**Metabolites identified by spectral matching in soils from a nitrogen deposition experiment**

Soils from an experiment that applied different levels of nitrogen, mimicking atmospheric nitrogen deposition, were extracted and analysed by untargeted liquid chromatography–tandem mass spectrometry in positive ion mode. Compounds were named by matching their fragment spectra to reference libraries, and samples from all nitrogen treatments are considered together. Soil extracts mix products of plant roots and litter, fungi and bacteria, so each compound's source is usually uncertain.

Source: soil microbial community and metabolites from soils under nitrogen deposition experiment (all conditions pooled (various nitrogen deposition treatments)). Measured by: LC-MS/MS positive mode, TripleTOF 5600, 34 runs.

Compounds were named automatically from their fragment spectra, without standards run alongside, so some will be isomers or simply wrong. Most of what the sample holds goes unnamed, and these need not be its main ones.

| molecule | runs seen in |
| --- | --- |
| Feruloyltyramine | 9/34 |
| Tigogenin | 9/34 |
| Enniatin B | 6/34 |
| Tryptophan | 6/34 |
| Tyrosine | 6/34 |
| Coumaroylagmatine | 4/34 |
| Diferuloylputrescine | 4/34 |
| Pectolinarigenin | 4/34 |
| Urocanic acid | 2/34 |

Feruloyltyramine, coumaroylagmatine and diferuloylputrescine are hydroxycinnamic acid amides, phenolic conjugates that plants make in roots and in response to stress, and they most likely come from roots or plant litter. Enniatin B is a cyclic depsipeptide made by Fusarium fungi, and urocanic acid is an intermediate in histidine breakdown. All names are tentative library matches and not confirmed with standards.